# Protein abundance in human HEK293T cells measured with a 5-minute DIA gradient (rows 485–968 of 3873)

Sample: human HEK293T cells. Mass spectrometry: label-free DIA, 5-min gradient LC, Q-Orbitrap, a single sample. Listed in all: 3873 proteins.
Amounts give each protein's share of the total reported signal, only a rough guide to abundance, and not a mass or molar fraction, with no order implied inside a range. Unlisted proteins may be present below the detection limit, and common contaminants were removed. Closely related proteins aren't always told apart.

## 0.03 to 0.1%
gene,accession
ACP1,P24666
AIP,O00170
ALDH1B1,P30837
AP1M1,Q9BXS5
ATOX1,O00244
BAZ1A,Q9NRL2
CAPZA2,P47755
CD2BP2,O95400
CKAP2,Q8WWK9
COPG2,Q9UBF2
CPT2,P23786
CSTF1,Q05048
CUL4B,Q13620
DDX18,Q9NVP1
DNAJA1,P31689
ECH1,Q13011
EEF1E1,O43324
EIF2B1,Q14232
ENOPH1,Q9UHY7
ETF1,P62495
EXOSC6,Q5RKV6
FARSA,Q9Y285
FARSB,Q9NSD9
FDPS,P14324
FKBP4,Q02790
FLNB,O75369
HCFC1,P51610
HELLS,Q9NRZ9
HSD17B12,Q53GQ0
HSPA14,Q0VDF9
KDR,P35968
LNPK,Q9C0E8
MOB1B/MOB1A,Q7L9L4
MYL6,P60660
NAP1L1,P55209
NAP1L4,Q99733
NDUFA8,P51970
NFU1,Q9UMS0
NOC3L,Q8WTT2
PBK,Q96KB5
PCK2,Q16822
PDHB,P11177
PFDN2,Q9UHV9
PGD,P52209
PRRC2C,Q9Y520
PSMC3,P17980
PSMC4,P43686
PSMD4,P55036
PSMD9,O00233
PYGL,P06737
RAP1A,P62834
RNPEP,Q9H4A4
RPL6,Q02878
RSL1D1,O76021
SEPHS1,P49903
SF3A1,Q15459
SF3A3,Q12874
SF3B6,Q9Y3B4
SLC25A3,Q00325
SMC1A,Q14683
SRP68,Q9UHB9
TMEM263,Q8WUH6
TNPO1,Q92973
TOMM34,Q15785
U2AF1,Q01081
VARS1,P26640
ZCCHC8,Q6NZY4

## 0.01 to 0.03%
gene name,accession
ABCE1,P61221
ABCF1,Q8NE71
ABHD10,Q9NUJ1
ACADM,P11310
ACIN1,Q9UKV3
ACOT13,Q9NPJ3
ACOT2,P49753
ACSL3,O95573
ADH5,P11766
ADI1,Q9BV57
ADISSP,Q9GZN8
ADSL,P30566
ADSS2,P30520
AKAP12,Q02952
AKR7A2,O43488
ALDH18A1,P54886
ALDH2,P05091
ALYREF,Q86V81
AMOT,Q4VCS5
AMPD2,Q01433
ANO6,Q4KMQ2
ANP32B,Q92688
ANXA11,P50995
AP1B1,Q10567
AP1G1,O43747
AP2A2,O94973
AP3M1,Q9Y2T2
API5,Q9BZZ5
ARCN1,P48444
ARMT1,Q9H993
ARPIN,Q7Z6K5
ASNS,P08243
ATG3,Q9NT62
ATP1B3,P54709
ATP5F1D,P30049
ATP5PB,P24539
ATP5PO,P48047
ATP6V1B2,P21281
ATPAF1,Q5TC12
ATXN10,Q9UBB4
BACC1,Q8IXM2
BRIX1,Q8TDN6
BUB3,O43684
C11orf54,Q9H0W9
CA8,P35219
CAD,P27708
CADM1,Q9BY67
CAPN2,P17655
CARM1,Q86X55
CCDC47,Q96A33
CCT5,P48643
CCT6A,P40227
CDC37,Q16543
CDC5L,Q99459
CDK5,Q00535
CHD4,Q14839
CHLSN,Q9BRJ6
CKMT1A,P12532
CLINT1,Q14677
CLN5,O75503
CMPK1,P30085
COLGALT1,Q8NBJ5
COPA,P53621
COPG1,Q9Y678
COPS4,Q9BT78
COPS5,Q92905
COPS8,Q99627
CORO7,P57737
CPNE3,O75131
CPOX,P36551
CPSF7,Q8N684
CPVL,Q9H3G5
CRBN,Q96SW2
CRYZ,Q08257
CSDE1,O75534
CSK,P41240
CSNK1E,P49674
CSNK2A1,P68400
CSNK2A2,P19784
CSNK2B,P67870
CSTF2,P33240
CTNNBL1,Q8WYA6
CTNND1,O60716
CTPS1,P17812
CTSC,P53634
CXADR,P78310
CYB5R3,P00387
CYFIP1,Q7L576
CYRIB,Q9NUQ9
DBN1,Q16643
DDX23,Q9BUQ8
DDX46,Q7L014
DDX6,P26196
DECR1,Q16698
DHRS7,Q9Y394
DIAPH1,O60610
DIP2A,Q14689
DNAJA3,Q96EY1
DNAJB1,P25685
DNAJC7,Q99615
DNAJC9,Q8WXX5
DPM1,O60762
DPP3,Q9NY33
DRG1,Q9Y295
DYNLRB1,Q9NP97
ECHDC1,Q9NTX5
ECI1,P42126
EDC4,Q6P2E9
EFL1,Q7Z2Z2
EFTUD2,Q15029
EIF2B3,Q9NR50
EIF2S1,P05198
EIF2S2,P20042
EIF3B,P55884
EIF3CL/EIF3C,B5ME19
EIF3D,O15371
EIF3E,P60228
EIF3J,O75822
EIF3K,Q9UBQ5
EIF4A2,Q14240
EIF4E,P06730
EIF4G2,P78344
EIF5B,O60841
EIF6,P56537
ELP3,Q9H9T3
EMG1,Q92979
EPHX1,P07099
ERLIN2,O94905
FAF1,Q9UNN5
FAM98A,Q8NCA5
FAM98B,Q52LJ0
FBL,P22087
FH,P07954
FKBP5,Q13451
FLNC,Q14315
FUBP3,Q96I24
G3BP1,Q13283
GAA,P10253
GALK1,P51570
GAMT,Q14353
GAPVD1,Q14C86
GATAD2A,Q86YP4
GATD3,P0DPI2
GCN1,Q92616
GEMIN5,Q8TEQ6
GINS4,Q9BRT9
GLA,P06280
GLB1,P16278
GLMN,Q92990
GLRX3,O76003
GLUD1,P00367
GMPPB,Q9Y5P6
GNAI2,P04899
GNL1,P36915
GNL3,Q9BVP2
GNS,P15586
GPX1,P07203
GRB2,P62993
GSR,P00390
GSTK1,Q9Y2Q3
GTF3C4,Q9UKN8
GTPBP4,Q9BZE4
GUK1,Q16774
GYS1,P13807
H3-7,Q5TEC6
HACD3,Q9P035
HAT1,O14929
HCCS,P53701
HDDC2,Q7Z4H3
HDGFL2,Q7Z4V5
HDHD5,Q9BXW7
HDLBP,Q00341
HEATR1,Q9H583
HEATR3,Q7Z4Q2
HEBP2,Q9Y5Z4
HGS,O14964
HMGB3,O15347
HMGCS1,Q01581
HNRNPH3,P31942
HSD17B4,P51659
HSPA4L,O95757
HUWE1,Q7Z6Z7
IARS2,Q9NSE4
IDH3G,P51553
IFT25,Q9Y547
IFT27,Q9BW83
IGF2BP3,O00425
IMMT,Q16891
IPO11,Q9UI26
IPO7,O95373
IQGAP1,P46940
ISOC1,Q96CN7
ISYNA1,Q9NPH2
ITGA5,P08648
ITGB1,P05556
KDELR1,P24390
KIF5B,P33176
KPNA1,P52294
KRT8,P05787
LAMTOR1,Q6IAA8
LAP3,P28838
LARP1,Q6PKG0
LARS1,Q9P2J5
LAS1L,Q9Y4W2
LASP1,Q14847
LGALS3BP,Q08380
LMAN2,Q12907
LMNB1,P20700
LONP1,P36776
LRRC40,Q9H9A6
LRRC47,Q8N1G4
LSM12,Q3MHD2
MAGED2,Q9UNF1
MAP2K2,P36507
MARS1,P56192
MAVS,Q7Z434
MCCC2,Q9HCC0
MCMBP,Q9BTE3
MCTS1,Q9ULC4
MDN1,Q9NU22
ME2,P23368
MGST3,O14880
MLEC,Q14165
MMUT,P22033
MOV10,Q9HCE1
MRE11,P49959
MRPL24,Q96A35
MRPL58,Q14197
MSH2,P43246
MSH6,P52701
MTCH1,Q9NZJ7
MTHFD2,P13995
MTREX,P42285
MYEF2,Q9P2K5
MYL12B/MYL12A,O14950
NAA15,Q9BXJ9
NAA25,Q14CX7
NAA50,Q9GZZ1
NADK2,Q4G0N4
NAGK,Q9UJ70
NAT10,Q9H0A0
NDUFA12,Q9UI09
NDUFA13,Q9P0J0
NDUFA7,O95182
NDUFB10,O96000
NDUFB8,O95169
NDUFS8,O00217
NDUFV1,P49821
NHLRC2,Q8NBF2
NIT2,Q9NQR4
NMT1,P30419
NNT,Q13423
NOC2L,Q9Y3T9
NOL9,Q5SY16
NSA2,O95478
NSUN3,Q9H649
NT5DC1,Q5TFE4
NUDC,Q9Y266
NUP160,Q12769
NUP188,Q5SRE5
NUP214,P35658
NUP35,Q8NFH5
OLA1,Q9NTK5
OVCA2,Q8WZ82
PABPC1,P11940
PACSIN2,Q9UNF0
PAFAH1B1,P43034
PAFAH1B2,P68402
PAK1,Q13153
PAK1IP1,Q9NWT1
PAK2,Q13177
PDCD6,O75340
PDCD6IP,Q8WUM4
PDE12,Q6L8Q7
PDXK,O00764
PEBP1,P30086
PFAS,O15067
PFDN1,O60925
PFDN6,O15212
PFKP,Q01813
PFN2,P35080
PGM1,P36871
PHF10,Q8WUB8
PI4K2A,Q9BTU6
PIN4,Q9Y237
PKP2,Q99959
PLAT,P00750
PLCG1,P19174
PNP,P00491
POLDIP3,Q9BY77
PPA1,Q15181
PPIL1,Q9Y3C6
PPP1R12A,O14974
PPP2R2A,P63151
PPP2R5D,Q14738
PRCP,P42785
PRDX4,Q13162
PRKAR1A,P10644
PRKAR2A,P13861
PRMT3,O60678
PRMT5,O14744
PRPF31,Q8WWY3
PRPSAP2,O60256
PSIP1,O75475
PSMB7,Q99436
PSMC2,P35998
PSMC6,P62333
PSMD10,O75832
PSMD3,O43242
PSME2,Q9UL46
PSMF1,Q92530
PTCD1,O75127
PTPA,Q15257
PTPN11,Q06124
PUM3,Q15397
PWP2,Q15269
QARS1,P47897
RAB14,P61106
RAB21,Q9UL25
RAB2A,P61019
RAB5A,P20339
RAB5C,P51148
RAB9A,P51151
RAD21,O60216
RAD50,Q92878
RAE1,P78406
RANGAP1,P46060
RAP2A,P10114
RBM10,P98175
REXO2,Q9Y3B8
RFC4,P35249
RFC5,P40937
RHOC,P08134
RIC8A,Q9NPQ8
RNASEH2B,Q5TBB1
RNH1,P13489
ROCK2,O75116
RPL3,P39023
RPN2,P04844
RPS11,P62280
RPS5,P46782
RPS6KB1,P23443
RRBP1,Q9P2E9
RRP1,P56182
RTCB,Q9Y3I0
SAFB,Q15424
SCARB2,Q14108
SCPEP1,Q9HB40
SDF2L1,Q9HCN8
SDHA,P31040
SEC24C,P53992
SEC63,Q9UGP8
SEPTIN7,Q16181
SERPINB1,P30740
SF3A2,Q15428
SLC16A1,P53985
SLC7A1,P30825
SMARCA1,P28370
SMARCA2,P51531
SMARCC1,Q92922
SMC2,O95347
SNRNP40,Q96DI7
SNRPB2,P08579
SNRPC,P09234
SNX2,O60749
SPCS2,Q15005
SPTBN1,Q01082
SRI,P30626
SRM,P19623
SRP54,P61011
SRRT,Q9BXP5
SRSF10/SRSF12,O75494
STAT1,P42224
STK24,Q9Y6E0
STT3A,P46977
SUGT1,Q9Y2Z0
SUPT5H,O00267
SUPT6H,Q7KZ85
TACC3,Q9Y6A5
TADA3,O75528
TCOF1,Q13428
TFCP2,Q12800
TFRC,P02786
THOC1,Q96FV9
TIMM44,O43615
TK1,P04183
TKFC,Q3LXA3
TM9SF3,Q9HD45
TMED2,Q15363
TMED5,Q9Y3A6
TMED9,Q9BVK6
TPMT,P51580
TPT1,P13693
TXNL1,O43396
U2AF2,P26368
U2SURP,O15042
UBA3,Q8TBC4
UBAP2L,Q14157
UBE2Q1,Q7Z7E8
UGGT1,Q9NYU2
UNK,Q9C0B0
USP14,P54578
USP7,Q93009
UTP20,O75691
VCL,P18206
VPS16,Q9H269
WDR1,O75083
WDR43,Q15061
WDR5,P61964
WDR77,Q9BQA1
XRCC1,P18887
XRN2,Q9H0D6
YRDC,Q86U90
ZC3H4,Q9UPT8
ZFR,Q96KR1
ZNF326,Q5BKZ1
ZRANB2,O95218